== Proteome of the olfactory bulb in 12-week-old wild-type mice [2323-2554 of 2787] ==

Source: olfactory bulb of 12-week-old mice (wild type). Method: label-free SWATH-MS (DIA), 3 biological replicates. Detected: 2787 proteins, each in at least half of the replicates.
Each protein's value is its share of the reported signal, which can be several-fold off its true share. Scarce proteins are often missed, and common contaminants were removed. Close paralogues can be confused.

rank	gene name	protein	amount (ppm)
2323	Apip	Methylthioribulose-1-phosphate dehydratase	26
2324	Hdac6	Histone deacetylase 6	26
2325	Dpp7	Dipeptidyl peptidase 2	26
2326	Lysmd1	LysM and putative peptidoglycan-binding domain-containing protein 1	26
2327	Polr2a	DNA-directed RNA polymerase subunit (EC 2.7.7.6)	26
2328	Galk2	N-acetylgalactosamine kinase	26
2329	Pcdh1	Protocadherin 1	26
2330	Ksr1	Kinase suppressor of Ras 1	26
2331	Ndufaf7	Protein arginine methyltransferase NDUFAF7, mitochondrial	26
2332	Trappc5	Trafficking protein particle complex subunit 5	26
2333	Rgs12	Regulator of G-protein-signaling 12	26
2334	Vps45	Vacuolar protein sorting-associated protein 45	26
2335	Ajm1	Apical junction component 1 homolog	26
2336	Inpp5f	Phosphatidylinositide phosphatase SAC2	26
2337	Tbc1d5	TBC1 domain family member 5	26
2338	Fkbp15	FK506-binding protein 15	26
2339	Pitpnm2	Membrane-associated phosphatidylinositol transfer protein 2	26
2340	Abcf3	ATP-binding cassette sub-family F member 3	26
2341	Ube2v2	Ubiquitin-conjugating enzyme E2 variant 2	26
2342	Grm1	Metabotropic glutamate receptor 1	26
2343	Fmn2	Formin-2	26
2344	Smc1a	Structural maintenance of chromosomes protein 1A	25
2345	Sgpl1	Sphingosine-1-phosphate lyase 1	25
2346	Gatm	Glycine amidinotransferase, mitochondrial	25
2347	Mon2	Protein MON2 homolog	25
2348	Wasl	Actin nucleation-promoting factor WASL	25
2349	Osbpl9	Oxysterol-binding protein	25
2350	Tpm2	Tropomyosin beta chain	25
2351	Eif3d	Eukaryotic translation initiation factor 3 subunit D	25
2352	Fto	Alpha-ketoglutarate-dependent dioxygenase FTO	25
2353	Syt12	Synaptotagmin-12	25
2354	Ttc1	Tetratricopeptide repeat protein 1	25
2355	Slc1a2	Excitatory amino acid transporter 2	25
2356	Nt5m	5'(3')-deoxyribonucleotidase, mitochondrial	25
2357	Mrps23	Small ribosomal subunit protein mS23	25
2358	Fbxo41	F-box only protein 41	25
2359	Kif3a	Kinesin-like protein	25
2360	Cog5	Conserved oligomeric Golgi complex subunit 5	25
2361	Dctn5	Dynactin subunit 5	24
2362	Cstf2	Cleavage stimulation factor subunit 2	24
2363	Anks1	Ankyrin repeat and SAM domain containing 1	24
2364	Purg	Purine-rich element-binding protein gamma	24
2365	Tfrc	Transferrin receptor protein 1	24
2366	Nasp	Nuclear autoantigenic sperm protein	24
2367	Ankmy2	Ankyrin repeat and MYND domain-containing protein 2	24
2368	Rph3a	Rabphilin-3A	24
2369	Tbc1d10b	TBC1 domain family member 10B	24
2370	Abce1	ATP-binding cassette sub-family E member 1	24
2371	Serpinb9	SPI6 (Serine (Or cysteine) peptidase inhibitor, clade B, member 9)	24
2372	Txnrd2	Thioredoxin-disulfide reductase (EC 1.8.1.9)	24
2373	Parva	Alpha-parvin	24
2374	Tnc	Tenascin	24
2375	Acot1	Acyl-coenzyme A thioesterase 1	24
2376	Mlycd	Malonyl-CoA decarboxylase, mitochondrial	24
2377	Rbm17	Splicing factor 45	24
2378	Golga2	Golgin subfamily A member 2	24
2379	Pcif1	mRNA (2'-O-methyladenosine-N(6)-)-methyltransferase	24
2380	Rfk	Riboflavin kinase	24
2381	Amer2	APC membrane recruitment protein 2	24
2382	Anxa1	Annexin A1	23
2383	Armc8	Armadillo repeat-containing protein 8	23
2384	Acp6	Lysophosphatidic acid phosphatase type 6	23
2385	Serpini1	Neuroserpin	23
2386	Acsl1	Long-chain-fatty-acid--CoA ligase 1	23
2387	Scyl2	SCY1-like protein 2	23
2388	Pgap1	GPI inositol-deacylase	23
2389	Sqstm1	Sequestosome-1	23
2390	Pdp1	[Pyruvate dehydrogenase [acetyl-transferring]]-phosphatase 1, mitochondrial	23
2391	Hsdl1	Inactive hydroxysteroid dehydrogenase-like protein 1	23
2392	Glyatl3	Glycine-N-acyltransferase-like protein 3	23
2393	Rae1	mRNA export factor	23
2394	Dynlt1a	Dynein light chain Tctex-type 1A	23
2395	Stt3b	Dolichyl-diphosphooligosaccharide--protein glycotransferase (EC 2.4.99.18)	23
2396	Ppp6r3	Serine/threonine-protein phosphatase 6 regulatory subunit 3	23
2397	Exoc6b	Exocyst complex component 6B	23
2398	Rufy1	RUN and FYVE domain-containing protein 1	23
2399	Tbcc	Tubulin-folding cofactor C	23
2400	Lyplal1	Lysophospholipase-like protein 1	23
2401	Nudt9	ADP-ribose pyrophosphatase, mitochondrial	23
2402	Dmwd	Dystrophia myotonica WD repeat-containing protein	23
2403	Dhrs7b	Dehydrogenase/reductase SDR family member 7B	23
2404	Uqcc1	Ubiquinol-cytochrome-c reductase complex assembly factor 1	23
2405	Bcr	Breakpoint cluster region protein	23
2406	Plcl1	Inactive phospholipase C-like protein 1	23
2407	Etnppl	Ethanolamine-phosphate phospho-lyase	23
2408	Akap10	A-kinase anchor protein 10, mitochondrial	23
2409	Tigar	Fructose-2,6-bisphosphatase TIGAR	22
2410	Orm1	Alpha-1-acid glycoprotein 1	22
2411	Niban2	Protein Niban 2	22
2412	Lrrc40	Leucine-rich repeat-containing protein 40	22
2413	Bcas2	Pre-mRNA-splicing factor SPF27	22
2414	Zer1	Protein zer-1 homolog	22
2415	F8a1	40-kDa huntingtin-associated protein	22
2416	Bckdhb	2-oxoisovalerate dehydrogenase subunit beta, mitochondrial	22
2417	Dpp9	Dipeptidyl peptidase 9	22
2418	Usp10	Ubiquitin carboxyl-terminal hydrolase 10	22
2419	Fcsk	L-fucose kinase	22
2420	Srrm1	Serine/arginine repetitive matrix protein 1	22
2421	Ppm1f	Protein phosphatase 1F	22
2422	Cdk14	Cyclin-dependent kinase 14	22
2423	Pgm2	Phosphopentomutase	22
2424	Cnksr2	Connector enhancer of kinase suppressor of ras 2	22
2425	Get4	Golgi to ER traffic protein 4 homolog	22
2426	Mtrex	Exosome RNA helicase MTR4	22
2427	Gtpbp1	GTP-binding protein 1	22
2428	Nt5c3b	7-methylguanosine phosphate-specific 5'-nucleotidase	22
2429	Gmppa	Mannose-1-phosphate guanylyltransferase regulatory subunit alpha	22
2430	Flnb	Filamin-B	22
2431	Oplah	5-oxoprolinase	22
2432	Dmac2l	ATP synthase subunit s, mitochondrial	22
2433	Bcs1l	Mitochondrial chaperone BCS1	21
2434	Bcar1	Breast cancer anti-estrogen resistance protein 1	21
2435	Kifbp	KIF-binding protein	21
2436	Slc25a51	Solute carrier family 25 member 51	21
2437	Ybx1	Y-box-binding protein 1	21
2438	Col4a2	Collagen alpha-2(IV) chain	21
2439	Castor2	Cytosolic arginine sensor for mTORC1 subunit 2	21
2440	Plcb3	1-phosphatidylinositol 4,5-bisphosphate phosphodiesterase beta-3	21
2441	Tjp2	Tight junction protein ZO-2	21
2442	Armt1	Damage-control phosphatase ARMT1	21
2443	Elp1	Elongator complex protein 1	21
2444	Lhpp	Phospholysine phosphohistidine inorganic pyrophosphate phosphatase	21
2445	Mtmr1	Phosphatidylinositol-3,5-bisphosphate 3-phosphatase (EC 3.1.3.64) (EC 3.1.3.95) (Phosphatidylinositol-3-phosphate phosphatase)	21
2446	Ngp	Neutrophilic granule protein	21
2447	Npl	N-acetylneuraminate lyase	21
2448	Map7d2	MAP7 domain-containing protein 2	21
2449	Rasal2	RAS protein activator-like 2	21
2450	Bles03	UPF0696 protein C11orf68 homolog	21
2451	Prmt8	Protein arginine N-methyltransferase 8	21
2452	Tpbg	Trophoblast glycoprotein	21
2453	Fry	Protein furry homolog	21
2454	Arfgef1	Brefeldin A-inhibited guanine nucleotide-exchange protein 1	21
2455	Rbm12	RNA-binding protein 12	21
2456	Prrc1	Protein PRRC1	20
2457	Washc5	WASH complex subunit 5	20
2458	Cnot7	CCR4-NOT transcription complex subunit 7	20
2459	Ift22	Intraflagellar transport protein 22 homolog	20
2460	Polr2g	DNA-directed RNA polymerase II subunit RPB7	20
2461	Lgals1	Galectin-1	20
2462	Alyref	THO complex subunit 4	20
2463	Myadm	Myeloid-associated differentiation marker	20
2464	Zyx	Zyx protein (Zyxin)	20
2465	Slc4a8	Electroneutral sodium bicarbonate exchanger 1	20
2466	Adck1	AarF domain-containing protein kinase 1	20
2467	Ncbp1	Nuclear cap-binding protein subunit 1	20
2468	Cpsf2	Cleavage and polyadenylation specificity factor subunit 2	20
2469	Sec14l1	SEC14-like protein 1	20
2470	Necab1	N-terminal EF-hand calcium-binding protein 1	20
2471	Rps6ka5	Ribosomal protein S6 kinase alpha-5	20
2472	Tubgcp2	Gamma-tubulin complex component	20
2473	Mpdu1	Mannose-P-dolichol utilization defect 1 protein	20
2474	Gabbr1	Gamma-aminobutyric acid type B receptor subunit 1	20
2475	Myo16	Unconventional myosin-XVI	20
2476	Agpat5	1-acyl-sn-glycerol-3-phosphate acyltransferase epsilon	20
2477	Erbin	Erbb2ip protein (Erbin)	20
2478	Ralgapa1	Ral GTPase-activating protein subunit alpha-1	20
2479	Pmpcb	Mitochondrial-processing peptidase subunit beta	20
2480	Cul2	Cullin-2	20
2481	Tars2	Threonyl-tRNA synthetase (EC 6.1.1.3)	20
2482	Prpf6	Pre-mRNA-processing factor 6	20
2483	Lrg1	Leucine-rich HEV glycoprotein (Leucine-rich alpha-2-glycoprotein) (Leucine-rich alpha-2-glycoprotein 1)	20
2484	Atl2	Atlastin-2	19
2485	Idi1	Isopentenyl-diphosphate Delta-isomerase (EC 5.3.3.2)	19
2486	Cd200	CD200 antigen (OX-2 membrane glycoprotein)	19
2487	Cul9	Cullin-9	19
2488	Afg1l	AFG1-like ATPase	19
2489	Mcat	Malonyl-CoA-acyl carrier protein transacylase, mitochondrial	19
2490	Phaf1	Phagosome assembly factor 1	19
2491	Hikeshi	Protein Hikeshi	19
2492	Pde4b	Phosphodiesterase (EC 3.1.4.-)	19
2493	Taok1	Serine/threonine-protein kinase TAO1	19
2494	Ggps1	Geranylgeranyl pyrophosphate synthase	19
2495	Oxsm	3-oxoacyl-[acyl-carrier-protein] synthase, mitochondrial	19
2496	Obp1a	Odorant-binding protein 1a	19
2497	Setd3	Actin-histidine N-methyltransferase	19
2498	Nrxn2	Neurexin-2	19
2499	Plgrkt	Plasminogen receptor (KT)	19
2500	Dap3	28S ribosomal protein S29, mitochondrial	19
2501	Sf3b4	Splicing factor 3B subunit 4	19
2502	Mink1	Misshapen-like kinase 1	19
2503	Gba2	Non-lysosomal glucosylceramidase	19
2504	Etl4	Enhancer trap locus 4	19
2505	Nagk	GlcNAc kinase (EC 2.7.1.59) (N-acetyl-D-glucosamine kinase)	19
2506	Arfgef2	Brefeldin A-inhibited guanine nucleotide-exchange protein 2	19
2507	Mavs	Mitochondrial antiviral-signaling protein	19
2508	Dhodh	Dihydroorotate dehydrogenase (quinone), mitochondrial	19
2509	Exoc3	Exocyst complex component 3	19
2510	Cherp	Calcium homeostasis endoplasmic reticulum protein	19
2511	Dguok	Deoxyguanosine kinase, mitochondrial (Dguok protein)	19
2512	Map2k6	Dual specificity mitogen-activated protein kinase kinase 6	19
2513	Psph	Phosphoserine phosphatase	19
2514	Polr2m	DNA-directed RNA polymerase II subunit GRINL1A	18
2515	Lrsam1	E3 ubiquitin-protein ligase LRSAM1	18
2516	Htatip2	Oxidoreductase HTATIP2	18
2517	Taco1	Translational activator of cytochrome c oxidase 1	18
2518	Smarcd1	SWI/SNF-related matrix-associated actin-dependent regulator of chromatin subfamily D member 1	18
2519	Dcun1d1	DCN1-like protein 1	18
2520	Pex5	PTS1-BP (Peroxin-5) (Peroxisomal C-terminal targeting signal import receptor) (Peroxisomal targeting signal 1 receptor) (Peroxisome receptor 1)	18
2521	Ptpro	Protein-tyrosine-phosphatase (EC 3.1.3.48)	18
2522	Hdac5	Histone deacetylase (EC 3.5.1.98)	18
2523	Mia3	Transport and Golgi organization protein 1 homolog	18
2524	Gria4	Glutamate receptor 4	18
2525	Ak5	Adenylate kinase isoenzyme 5	18
2526	Slk	STE20-like serine/threonine-protein kinase	18
2527	Kidins220	Kinase D-interacting substrate 220	18
2528	Supt6h	Transcription elongation factor SPT6	18
2529	Ppip5k1	Inositol hexakisphosphate and diphosphoinositol-pentakisphosphate kinase 1	18
2530	Itih4	Inter alpha-trypsin inhibitor, heavy chain 4	18
2531	Tomm34	Mitochondrial import receptor subunit TOM34	18
2532	Mtx3	Metaxin	18
2533	Chmp7	Charged multivesicular body protein 7	18
2534	2410002F23Rik	RIKEN cDNA 2410002F23 gene	18
2535	Mvb12b	Multivesicular body subunit 12B	18
2536	Ankrd28	Serine/threonine-protein phosphatase 6 regulatory ankyrin repeat subunit A	17
2537	Dkc1	H/ACA ribonucleoprotein complex subunit DKC1	17
2538	Kcmf1	E3 ubiquitin-protein ligase KCMF1	17
2539	Tceal6	Transcription elongation factor A (SII)-like 6	17
2540	Surf4	Surfeit locus protein 4	17
2541	Gale	UDP-glucose 4-epimerase	17
2542	Rpl18a	Large ribosomal subunit protein eL20	17
2543	Irf2bpl	Probable E3 ubiquitin-protein ligase IRF2BPL	17
2544	Mlc1	Membrane protein MLC1	17
2545	Nup54	Nuclear pore complex protein Nup54	17
2546	Mrps9	Small ribosomal subunit protein uS9m	17
2547	Cryzl1	Quinone oxidoreductase-like protein 1	17
2548	Kif3b	Kinesin-like protein KIF3B	17
2549	Ppp1r1b	Protein phosphatase 1 regulatory subunit 1B	17
2550	Fkbp5	Peptidyl-prolyl cis-trans isomerase FKBP5	17
2551	Tprkb	EKC/KEOPS complex subunit Tprkb	17
2552	Arl6	ADP-ribosylation factor-like protein 6	17
2553	Stxbp3	Syntaxin-binding protein 3	17
2554	Ppp4c	Serine/threonine-protein phosphatase 4 catalytic subunit	17